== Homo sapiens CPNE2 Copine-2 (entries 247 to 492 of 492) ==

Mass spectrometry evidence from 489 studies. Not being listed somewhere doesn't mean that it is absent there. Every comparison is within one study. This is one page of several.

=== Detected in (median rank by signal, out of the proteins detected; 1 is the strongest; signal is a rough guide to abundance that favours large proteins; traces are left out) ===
* BJ-5ta cells  rank 3600 of 6400 (1 study)
* colon goblet cells  rank 3700 of 6800 (1 study)
* pancreatic tumor  rank 4100 of 8200 (2 studies, 3600 to 4600)
* A549 cells (Homo sapiens with Influenza A virus)  rank 4300 of 8800 (2 studies, 2800 to 5800)
* KYSE-270 cells  rank 4200 of 8300 (1 study)
* colon organoids  rank 4000 of 7500 (1 study)
* lung tumor  rank 3500 of 5900 (2 studies, 3100 to 4000)
* LPS141 cells  rank 3800 of 6600 (1 study)
* HCT-15 cells  rank 3400 of 5400 (1 study)
* HAP1 cells  rank 3900 of 7200 (6 studies, 920 to 5100)
* MCF10A cells  rank 4000 of 7400 (3 studies, 3500 to 5300)
* colorectal cancer organoids  rank 3700 of 6200 (1 study)
* H1299 cells  rank 3600 of 5900 (2 studies, 2400 to 4700)
* MV4-11 cells  rank 3900 of 7000 (4 studies, 2800 to 5200)
* HFFF-TERT fibroblasts (Homo sapiens with Human betaherpesvirus 5)  rank 3900 of 7000 (2 studies, 3600 to 4300)
* foreskin fibroblasts  rank 3300 of 4800 (1 study)
* MM6 cells  rank 3600 of 5900 (1 study)
* prostate cancer cells  rank 4600 of 9600 (1 study)
* SH-SY5Y cells  rank 4400 of 8400 (9 studies, middle half 3500 to 5000)
* HT-29 cells  rank 4600 of 9100 (3 studies, 3200 to 5300)
* neural progenitor cells  rank 4100 of 7300 (3 studies, 1900 to 5100)
* A549-ACE2 cells (Homo sapiens with Severe acute respiratory syndrome-related coronavirus)  rank 3300 of 4800 (1 study)
* heart left ventricle  rank 4000 of 6800 (2 studies, 3700 to 4300)
* SU.86.86 cells  rank 4300 of 7900 (1 study)
* renal proximal tubular epithelial cells  rank 4200 of 7500 (1 study)
* Panc 10.05 cells  rank 3600 of 5500 (1 study)
* dermal fibroblasts  rank 3800 of 6200 (4 studies, 3600 to 5500)
* renal proximal tubular epithelial cells (Homo sapiens with BK polyomavirus)  rank 4200 of 7500 (1 study)
* VL-17A cells  rank 3800 of 6100 (1 study)
* U1 cells (Homo sapiens with Human immunodeficiency virus 1)  rank 3900 of 6400 (1 study)
* HEK293 cells  rank 4200 of 7300 (13 studies, middle half 3700 to 4900)
* MIA PaCa-2 cells  rank 3800 of 6100 (3 studies, 3800 to 4100)
* HEK293T cells  rank 4300 of 7600 (11 studies, middle half 3400 to 5200)
* U251 cells  rank 4000 of 6600 (2 studies, 3300 to 4700)
* EOL-1 cells  rank 3800 of 5900 (1 study)
* 293T cells (Homo sapiens with Severe acute respiratory syndrome coronavirus 2)  rank 4300 of 7600 (1 study)
* Huh7 cells (Homo sapiens with Severe acute respiratory syndrome coronavirus 2)  rank 4300 of 7600 (1 study)
* 293T cells  rank 4300 of 7600 (1 study)
* ovarian tumor  rank 4300 of 7300 (3 studies, 3100 to 4800)
* LS1034 cells  rank 4400 of 7900 (1 study)
* cancer cell lines  rank 4100 of 6600 (1 study)
* KCNR cells  rank 4700 of 8700 (1 study)
* SIG-M5 cells  rank 3900 of 5800 (1 study)
* LM2 cells  rank 4400 of 7400 (1 study)
* induced pluripotent stem cells  rank 4500 of 7900 (10 studies, middle half 4400 to 4700)
* Huh7 cells  rank 4400 of 7400 (7 studies, 3000 to 6000)
* iPSC-derived neurons  rank 4400 of 7500 (2 studies, 4100 to 4800)
* choroid plexus organoids  rank 4100 of 6300 (1 study)
* A2780 cells  rank 4400 of 7300 (1 study)
* HFFF2 cells  rank 4200 of 6700 (1 study)
* hepatic stellate cells  rank 4100 of 6400 (1 study)
* cancer-associated fibroblasts  rank 4100 of 6400 (1 study)
* BLM cells  rank 4600 of 7700 (1 study)
* kidney  rank 4200 of 6400 (1 study)
* 1321N1 cells  rank 5400 of 11000 (1 study)
* K562 cells  rank 4600 of 7700 (5 studies, 3100 to 4700)
* osteosarcoma cells  rank 4400 of 7100 (1 study)
* iPSC-derived astrocytes (Homo sapiens with JC polyomavirus)  rank 4600 of 7600 (1 study)
* H460 cells  rank 4300 of 6500 (1 study)
* GSC456 glioblastoma stem cells  rank 4500 of 7000 (1 study)
* NCI-H292 cells  rank 4100 of 6000 (1 study)
* HaCaT cells (Homo sapiens with Human alphaherpesvirus 1)  rank 4300 of 6600 (1 study)
* cultured cancer cells  rank 4900 of 8300 (1 study)
* HFFF2 cells (Homo sapiens with Human betaherpesvirus 5)  rank 4400 of 6800 (1 study)
* HaCaT cells  rank 5100 of 9000 (2 studies, 4800 to 5500)
* giant cell tumor of bone cells  rank 4500 of 7000 (1 study)
* RC-K8 cells  rank 4800 of 7800 (1 study)
* trophectoderm-like cells  rank 5100 of 8600 (1 study)
* QBI-293 cells  rank 4600 of 7000 (1 study)
* DLD-1 cells  rank 5000 of 8100 (2 studies, 3900 to 6100)
* BE(2)-C cells  rank 4800 of 7400 (1 study)
* skin fibroblasts  rank 4800 of 7300 (2 studies, 3600 to 6000)
* NCI-H660 cells  rank 5400 of 9500 (1 study)
* patient-derived tumoroids  rank 4600 of 6600 (1 study)
* osteoblasts  rank 4800 of 7100 (1 study)
* BT-20 cells  rank 5200 of 8100 (1 study)
* kidney tubular epithelial cells  rank 5500 of 9200 (1 study)
* A431 cells  rank 5200 of 8000 (2 studies, 5000 to 5400)
* OV81.2 cells  rank 4900 of 7200 (1 study)
* SW620 cells  rank 5200 of 7900 (1 study)
* OVCAR-3 cells  rank 5500 of 8700 (2 studies, 4500 to 6500)
* KBM-7 cells  rank 5100 of 7500 (1 study)
* melanoma  rank 5100 of 7300 (1 study)
* SK-N-BE(2) cells  rank 5200 of 7600 (1 study)
* MDA-MB-231 cells  rank 5300 of 7700 (7 studies, 4000 to 6400)
* A375 cells  rank 5700 of 9000 (1 study)
* MAST109 cells  rank 5700 of 8700 (1 study)
* T-REx-293 cells  rank 5800 of 8900 (1 study)
* Mast97 cells  rank 5800 of 8700 (1 study)
* PC-3 cells  rank 5700 of 8300 (2 studies, 5000 to 6300)
* D283 Med cells  rank 6200 of 9600 (1 study)
* SK-MEL-28 cells  rank 6800 of 11000 (1 study)
* iPSC-derived cardiomyocytes  rank 7600 of 11000 (1 study)

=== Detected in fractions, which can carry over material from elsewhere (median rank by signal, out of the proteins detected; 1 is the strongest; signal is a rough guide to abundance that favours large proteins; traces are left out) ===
* DOK cells, migrasomes  rank 4 of 2300 (1 study)
* HUVEC, extracellular vesicles (Homo sapiens with Zika virus)  rank 100 of 660 (1 study)
* endothelial cells, extracellular vesicles  rank 270 of 1100 (1 study)
* HIPEC cells, extracellular vesicles  rank 560 of 2200 (1 study)
* iPSC-derived astrocytes, extracellular vesicles  rank 740 of 3600 (1 study)
* iPSC-derived astrocytes, extracellular vesicles (Homo sapiens with JC polyomavirus)  rank 830 of 3600 (1 study)
* HIPEC cells, extracellular vesicles (Homo sapiens with Human betaherpesvirus 5)  rank 680 of 2300 (1 study)
* ascites, extracellular vesicles  rank 800 of 2900 (1 study)
* MDA-MB-468 cells, culture medium  rank 720 of 2400 (1 study)
* HEK293T cells, extracellular vesicles  rank 990 of 4200 (1 study)
* LAPC-4 cells, extracellular vesicles  rank 1300 of 5600 (1 study)
* spinal cord, synaptoneurosomes  rank 1400 of 5500 (1 study)
* cerebral cortex, microvessels  rank 1600 of 6100 (1 study)
* IMR-90 cells, soluble fraction  rank 1900 of 7100 (1 study)

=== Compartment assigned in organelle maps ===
* cytosol  HEK293 cells, THP-1 cells, iNeurons, CFBE41o- cells, A549 cells

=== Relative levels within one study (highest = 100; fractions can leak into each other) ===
* HCC70 cells 100, HCC1187 cells 85, HCC1954 cells 61, BT-549 cells 60, down to SK-BR-3 cells 28
* SUM185PE cells 100, MDA-MB-468 cells 61, HCC1937 cells 51, BT-549 cells 50, down to MDA-MB-453 cells 31
* PL-21 cells 100, MM1 cells 71, OCI-AML3 cells 70, SKM-1 cells 68, down to KG-1 cells 6
* COG-LL-355h cells 100, MHH-CALL-4 cells 71, NALM-16 cells 62, KOPN-8 cells 62, down to HPB-ALL cells 10
* COR-L24 cells 100, KYSE-270 cells 45, SU.86.86 cells 42, TT cells 6
* HUVEC 100, iPSC-derived endothelial cells 56, induced pluripotent stem cells 13
* RPE1 cells 100, U2OS cells 79, HCT116 cells 77, HEK293T cells 37
* SNU-387 cells 100, HLE cells 96, HLF cells 59, PH5CH hepatocytes 55, down to PLC/PRF/5 cells 11
* NCI-H2030 cells 100, NCI-H1975 cells 75, SK-MEL-147 cells 46, LPS141 cells 41, down to Jurkat cells 7
* PANC-1 cells 100, Panc 10.05 cells 32, MIA PaCa-2 cells 28, SW1990 cells 3, down to HPAC cells 1
* SNU-387 cells 100, HLE cells 96, HLF cells 59, PH5CM-LTb1 cells 57, down to PLC/PRF/5 cells 11
* fractions of neural stem cells: cytosol 100, whole 95, nucleus 43
* NOMO-1 cells 100, MOLM-16 cells 37, K562 cells 37
* fractions of MDA-MB-231 cells: small extracellular vesicles 100, large extracellular vesicles 17, motile vesicles 7, blebbisomes 5

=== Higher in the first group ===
* human BT-549 breast cancer cells vs human MCF-10A breast epithelial cells | BT-549 triple-negative breast cancer cells vs non-tumorigenic MCF-10A cells | 2x (n=9)
* human cerebral organoids derived from stem cells | day 120 vs day 0 of differentiation | 1.3x (n=4)
* 10-week cortical organoids differentiated from human induced pluripotent stem cells vs human induced pluripotent stem cells (UCLiOO017-A-1 line) | cortical organoids (IDMA medium) vs undifferentiated iPSCs | 4.5x (n=3)
* 10-week cortical organoids differentiated from human induced pluripotent stem cells vs human induced pluripotent stem cells (UCLiOO017-A-1 line) | cortical organoids (BrainPhys medium) vs undifferentiated iPSCs | 2.1x (n=3)
* cultured human cells (FamC set) | Torin vs DMSO | 1.3x (n=4)
* cultured human cells (FamB set) | Torin vs DMSO | 1.3x (n=4)
* human neocortex-derived neuroepithelial stem cell cultures | 30 days of differentiation vs undifferentiated stem cells | 5.1x (n=3)
* human neocortex-derived neuroepithelial stem cell cultures | 60 days of differentiation vs undifferentiated stem cells | 7.3x (n=3)
* human neocortex-derived neuroepithelial stem cell cultures | 90 days of differentiation vs undifferentiated stem cells | 6.4x (n=3)
* human neocortex-derived neuroepithelial stem cell cultures | 120 days of differentiation vs undifferentiated stem cells | 4.8x (n=2)
* human HCC827 lung adenocarcinoma cells | gefitinib-resistant HCC827/GR vs parental HCC827 | 1.9x (n=3)
* human HEK293T cells | chronic heat stress 39 °C for 4 days vs 37 °C, wild type | 1.7x (n=3)
* human HEK293T cells | chronic heat stress 39 °C for 4 days vs 37 °C, Hsp90β knockout | 1.6x (n=3)
* human iPSC-derived endothelial cells vs human induced pluripotent stem cells | iPSC-derived endothelial cells (day 21) vs undifferentiated iPSCs | 4.4x (n=3)
* human induced pluripotent stem cells differentiated into keratinocytes in culture | day 17 of differentiation vs day 0 | 3.6x (n=5)
* human K029A melanoma cells | pitavastatin (24 h) vs DMSO, in BRAF-inhibitor resistant cells | 1.4x (n=3)
* immortalized human KM155C25 skeletal muscle satellite cells | differentiation day 4 (96 h) vs proliferating myoblasts (day -1) | 1.3x (n=3)
* human LX2 hepatic stellate cells | A-83-01 vs no inhibitor, both with TGFb | 1.9x (n=3)
* human LX2 hepatic stellate cells | 25% cell-free amniotic fluid vs none, both with TGFb | 2.8x (n=3)
* human MCF-7 breast cancer cells FACS-sorted from 3D spheroids | co-culture with neural progenitor cells vs spheroids alone | 1.4x (n=4)
* human MCF7 breast cancer cells | long-term estrogen-deprived (LTED) cells in their own estrogen-free medium vs parental cells in normal medium | 2.1x (n=3)
* human MCF7 breast cancer cells | tamoxifen-resistant (TAMR) cells with 4-hydroxytamoxifen vs parental cells in normal medium | 3.4x (n=3)
* WHO grade I meningioma tumour tissue from patients | formalin-fixed paraffin-embedded vs fresh frozen preservation | 1.5x (n=8)
* primary human myotubes differentiated in culture from skeletal muscle myoblasts in serum-free medium | IGF1 supplementation vs none, day 8 of differentiation | 1.6x (n=4)
* primary human myotubes differentiated in culture from skeletal muscle myoblasts in serum-free medium | IGF1 supplementation vs none, day 9 of differentiation | 1.5x (n=4)
* primary human myotubes differentiated in culture from skeletal muscle myoblasts in serum-free medium | day 10 vs day 1 of differentiation, with IGF1 | 2x (n=4)
* human OCI-Ly7 diffuse large B cell lymphoma cells | EZH2 inhibitor vs DMSO | 1.7x (n=4)
* human OCI-Ly8 diffuse large B cell lymphoma cells | DOT1L inhibitor vs DMSO | 1.9x (n=4)
* human OCI-Ly8 diffuse large B cell lymphoma cells | EZH2 inhibitor vs DMSO | 1.6x (n=4)
* human OCI-Ly8 diffuse large B cell lymphoma cells | DOT1L inhibitor plus EZH2 inhibitor vs DMSO | 3.1x (n=4)
* human PaTu-8902 pancreatic cancer cells | 5 uM brequinar (24 h) vs DMSO | 1.7x (n=3)
* human ReNcell neural stem cells differentiated into neurons | day 3 vs day 0 of neuronal induction, 2D culture | 1.9x (n=2)
* human ReNcell neural stem cells differentiated into neurons | day 8 vs day 0 of neuronal induction, 2D culture | 2.3x (n=2)
* human ReNcell neural stem cells differentiated into neurons | day 18 vs day 0 of neuronal induction, 2D culture | 2x (n=2)
* human ReNcell neural stem cells differentiated into neurons | day 3 vs day 0 of neuronal induction, 3D culture | 1.4x (n=2); this study has 2 more such comparisons
* human SH-SY5Y neuroblastoma cells | heterozygous USP7 knockout vs wild type, undifferentiated | 1.6x (n=3)
* human SH-SY5Y neuroblastoma cells | retinoic acid in 10% FBS for 6 days vs undifferentiated | 2.1x (n=3)
* human SH-SY5Y neuroblastoma cells | retinoic acid then retinoic acid plus TPA in 10% FBS for 6 days vs undifferentiated | 1.8x (n=3)
* human SH-SY5Y neuroblastoma cells | retinoic acid in 3% FBS for 6 days vs undifferentiated | 1.8x (n=3)
* human SH-SY5Y neuroblastoma cells | retinoic acid then retinoic acid plus TPA in 3% FBS for 6 days vs undifferentiated | 1.5x (n=3)
* sonicate fluid from arthroplasty components removed at revision surgery from people | periprosthetic joint infection vs non-infectious arthroplasty failure | 3.5x (n=24)
* human pluripotent stem cells differentiating into cerebral organoids | 8 days vs 0 min of differentiation | 1.4x (n=4)
* human SU-DHL-6 diffuse large B cell lymphoma cells | DOT1L inhibitor vs DMSO | 1.5x (n=4)
* human SU-DHL-6 diffuse large B cell lymphoma cells | DOT1L inhibitor plus EZH2 inhibitor vs DMSO | 1.9x (n=4)
* human SW620 colorectal adenocarcinoma cells vs human SW480 colorectal adenocarcinoma cells | SW620 vs SW480 cells | 2.1x (n=3)
* post-mortem middle temporal lobe grey matter from human donors | early-onset Alzheimer's disease vs age-matched cognitively unimpaired younger controls | 1.6x (n=11)
* human THP-1 monocytic cells | 40 nM bis-HTE-dd-cGAMP for 18 h vs untreated | 1.9x (n=4)
* PMA-differentiated human THP-1 macrophages | MVA infection (12 h) vs mock-infected (12 h) | 1.6x (n=2)
* PMA-differentiated human THP-1 macrophages | MVA infection with cytosine arabinoside (12 h) vs mock-infected (12 h) | 1.5x (n=2)
* human U1 promonocytic cells latently infected with HIV-1 | prostratin vs untreated | 1.8x (n=3)
* human U937 promonocytic cells | prostratin vs untreated | 1.7x (n=3)
* human U937 promonocytic cells | DON plus prostratin vs untreated | 1.3x (n=3)
* tissue-engineered human veins | reconditioning with whole blood vs decellularized | 1.5x (n=15)

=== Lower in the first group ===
* human A1847 ovarian cancer cells | thalidomide-degrader-resistant vs parental | 1.7x (n=4)
* adrenal gland tissue from children | adrenocortical tumour vs normal adrenal tissue | 1.9x (n=32)
* human ASC/TERT1 adipose-derived mesenchymal stem cells carrying an empty vector | osteogenic induction for 14 days vs growth medium (day 0), mock control cells | 1.8x (n=3)
* human ASC/TERT1 adipose-derived mesenchymal stem cells carrying a control shRNA vector | osteogenic induction for 14 days vs growth medium (day 0), control shRNA cells | 2.9x (n=3)
* surgically resected breast tissue from patients with triple-negative breast cancer | triple-negative breast tumor vs matched adjacent non-tumor tissue | 2.6x (n=9)
* primary normal human bronchial epithelial cells (NHBE) grown in culture | DZNep vs vehicle, SARS-CoV infected | 1.8x (n=6)
* colorectal cancer patient-derived organoid cells expanded in culture | interferon gamma (600 ng/ml, 48 h) vs DMSO vehicle control | 2.2x (n=3)
* cultured human cells | FBL knockdown vs scrambled control, 96 h | 1.6x (n=3)
* human HCT116 cells | indisulam (24 h) vs DMSO | 1.5x (n=6)
* human HCT116 colorectal cancer cells | CSC-enriched spheroids in serum-free 3D culture vs adherent parental cells in serum-containing medium | quantified only in parental adherent (n=3)
* CD34-positive hematopoietic stem cells from mobilized peripheral blood of healthy donors, expanded in vitro | 14 days on 2D polystyrene vs day 0 | 3.7x (n=4)
* CD34-positive hematopoietic stem cells from mobilized peripheral blood of healthy donors, expanded in vitro | 14 days on 3D PDMS scaffolds vs day 0 | 4.3x (n=4)
* human HT-29 colorectal adenocarcinoma cells | 50 µM mitragynine (24 h) vs DMSO vehicle | 1.8x (n=5)
* human Huh7 hepatoma cells | SARS-CoV infection (24 h) vs mock | 1.5x (n=3)
* NP-40-soluble fraction of human IMR90 lung fibroblasts | replicative senescent vs proliferative | 1.6x (n=4)
* proliferative early-passage human IMR90 lung fibroblasts | Inflachromene (5 days) vs untreated | 2x (n=3)
* H9 human embryonic stem cells differentiating into induced neurons by NGN2 induction | day 6 vs day 0 of neuronal differentiation | 1.4x (n=2)
* H9 human embryonic stem cells differentiating into induced neurons by NGN2 induction | day 8 vs day 0 of neuronal differentiation | 1.8x (n=2)
* H9 human embryonic stem cells differentiating into induced neurons by NGN2 induction | day 10 vs day 0 of neuronal differentiation | 2.2x (n=2)
* H9 human embryonic stem cells differentiating into induced neurons by NGN2 induction | day 12 vs day 0 of neuronal differentiation | 2.5x (n=2)
* human iPSC-derived cells carrying doxycycline-inducible NGN2, cultured feeder-free | day 7 of neuronal induction vs undifferentiated iPSCs | 2.9x (n=3)
* small extracellular vesicles from the supernatant of human iPSC-derived astrocytes | TNFα and IL-1β stimulation (14 days) vs unstimulated | 2x (n=5)
* human KOLF2.1J iPSCs differentiated into neurons in culture | day 3 of neuronal differentiation vs undifferentiated iPSCs | 1.6x (n=5)
* human KOLF2.1J iPSCs differentiated into neurons in culture | day 7 of neuronal differentiation vs undifferentiated iPSCs | 2.9x (n=5)
* human KOLF2.1J iPSCs differentiated into neurons in culture | day 10 of neuronal differentiation vs undifferentiated iPSCs | 2.3x (n=5)
* human KOLF2.1J iPSCs differentiated into neurons in culture | day 14 of neuronal differentiation vs undifferentiated iPSCs | 2x (n=5)
* human KOLF2.1J iPSCs differentiated into neurons in culture | day 21 of neuronal differentiation vs undifferentiated iPSCs | 2x (n=5)
* human Ff-I01 iPSCs differentiated into hepatocyte-like cells in 2D culture | day 4 of differentiation vs day 0 iPSCs | 1.9x (n=2)
* human Ff-I01 iPSCs differentiated into hepatocyte-like cells in 2D culture | day 7 of differentiation vs day 0 iPSCs | 1.7x (n=3)
* human Ff-I01 iPSCs differentiated into hepatocyte-like cells in 2D culture | day 9 of differentiation vs day 0 iPSCs | 2.3x (n=3)
* human Ff-I01 iPSCs differentiated into hepatocyte-like cells in 2D culture | day 11 of differentiation vs day 0 iPSCs | 4.4x (n=3); this study has 3 more such comparisons
* human K029A melanoma cells | chronic BRAF-inhibitor resistant vs parental, both DMSO-treated | 5.5x (n=3)
* human LNCaP prostate cancer cells vs human RWPE-1 benign prostate epithelial cells | LNCaP prostate cancer cells vs benign RWPE-1 cells, both in MEM | quantified only in RWPE-1 MEM (n=3)
* lung tissue of non-small cell lung cancer patients | lung tumor vs normal tumor-adjacent tissue | 1.6x (n=25)
* human LX2 hepatic stellate cells | TGFb vs serum-free medium alone | 2.8x (n=3)
* human MCF10A cells | TGF-β1 (10 days) vs untreated | 1.4x (n=2)
* human OMM2.5 uveal melanoma cells expressing Cas9 with a doxycycline-inducible CDS2 sgRNA | doxycycline-induced CDS2 knockout vs DMSO vehicle | 1.8x (n=3)
* pancreatic cells differentiated in vitro from human embryonic stem cell line HUES8 | day 59 duct-like organoids vs day 13 pancreatic progenitors | 1.4x (n=3)
* human RC-K8 lymphoma cell clones | ZNF217 knockout vs wild type | 2.3x (n=4)
* human RPE1 cells arrested in G1 with palbociclib | palbociclib alone (enlarged) vs palbociclib plus Torin1 for 6 days | 1.5x (n=3)
* in vitro differentiated human SGBS adipocytes | 10 µM TCBPS vs DMSO (8 days) | 1.8x (n=4)
* human SH-SY5Y neuroblastoma cells | differentiated vs undifferentiated, wild type | 2.2x (n=3)
* human SH-SY5Y neuroblastoma cells | differentiation for 10 days vs undifferentiated, wild type | 2.1x (n=3)
* human SKOV3-IP1 ovarian cancer cells | 500 nM decitabine vs untreated | 1.8x (n=3)
* sputum of adults and adolescents | primary ciliary dyskinesia vs cystic fibrosis before therapy | 2.3x (n=29)
* sputum of people with cystic fibrosis | ELX/TEZ/IVA treatment vs baseline before treatment | 1.5x (n=23)
* human WI-38 fibroblast cells | aging vs control | 1.6x

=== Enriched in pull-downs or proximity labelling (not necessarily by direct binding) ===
* StcE E447D mucin pull-downs from human Capan-2 pancreatic cancer cell lysate vs human Capan-2 pancreatic cancer cell lysate | StcE E447D pull-down vs unenriched lysate | 20x (n=3)
* biotinylated DNA pull-downs from nuclear extracts of human glioblastoma stem cells | IQGAP3 promoter region 1 DNA pull-down vs control pull-down | 5.2x (n=2)
* nucleic acid affinity pull-downs from lysates of human THP-1 cells | poly(I:C) vs poly(C) | 3.7x (n=4)

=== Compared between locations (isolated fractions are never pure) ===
* Homo sapiens | primary adipocytes vs stromal vascular fraction | 1.7x lower (n=7)
* extracellular vesicles isolated by density gradient from postmortem brain tissue of individuals with Alzheimer's disease | density fraction 4 (endo-lysosomal-enriched EVs) vs fraction 1 (plasma membrane-enriched EVs) | 2.2x lower (n=8)
* extracellular vesicles isolated by density gradient from postmortem brain tissue of individuals with Alzheimer's disease | density fraction 8 vs fraction 1 | 3.8x lower (n=5)
* Homo sapiens cardiac progenitor cells extracellular vesicles | P2 subpopulation vs unfractionated bulk sEVs | 2.1x higher (n=4)
* small extracellular vesicles from human cardiac progenitor cell cultures, SEC-separated | P1 vs P2 subpopulation | 2x lower (n=4)
* cortical brain tissue of healthy adult humans | isolated cerebral vessels vs bulk cortical tissue | 2.2x higher (n=4)
* conditioned medium of human DiFi colorectal cancer cells grown in a 3D hollow-fiber bioreactor | heavy EVs vs small EVs | 6.9x lower (n=4)
* conditioned medium of human DiFi colorectal cancer cells grown in a 3D hollow-fiber bioreactor | non-vesicular fraction vs small EVs | quantified only in Small EVs (n=4)
* Homo sapiens | foreskin fibroblasts vs HS980 embryonic stem cells | 1.4x higher (n=3)
* Homo sapiens | immortalized HCMEC/D3 cells vs primary HBMVEC | 1.8x lower (n=3)
* Homo sapiens | HCT116 vs HCT15 cells, both with BSA vehicle | 2x higher (n=6)
* Homo sapiens | HepG2 cells vs PH5CH hepatocytes | 3.4x lower (n=3)
* Homo sapiens | HUVECs vs iPSCs | 7.6x higher (n=3)
* Homo sapiens | liver sinusoidal endothelial cells vs hepatocytes | 11x higher (n=3)
* extracellular vesicles from human MDA-MB-231 breast cancer cells | MoVes vs small EVs | 14x lower (n=3)
* human neural stem cells | nucleus vs whole cell input | 2x lower (n=4)
* human neural stem cells | nucleus vs cytosol | 2.1x lower (n=4)
* Homo sapiens | hSYN1::dTomato+ neurons vs SOX2::EGFP+ progenitors at day 40 | 2x lower (n=3)
* Homo sapiens | hSYN1::dTomato+ neurons vs SOX2::EGFP+ progenitors at day 60 | 1.6x lower (n=3)
* Homo sapiens | hSYN1::dTomato+ neurons vs SOX2::EGFP+ progenitors at day 90 | 1.9x lower (n=3)
* Homo sapiens | hSYN1::dTomato+ neurons vs SOX2::EGFP+ progenitors at day 120 | 1.5x lower (n=3)